EMIHUDRAFT_438398 (Small ribosomal subunit protein eS1) in Emiliania huxleyi

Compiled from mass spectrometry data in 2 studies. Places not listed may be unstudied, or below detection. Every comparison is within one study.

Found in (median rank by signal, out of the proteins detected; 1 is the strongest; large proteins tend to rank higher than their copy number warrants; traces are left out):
* cultured cells  rank 400 of 2300 (2 studies, 260 to 530)

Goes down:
* 100 nM HHQ vs DMSO control, in Emiliania huxleyi cultures: 1.8x (n=4)
* 100 ng/ml HHQ vs DMSO vehicle control, in axenic Emiliania huxleyi CCMP2090 cultures: 2x (n=4)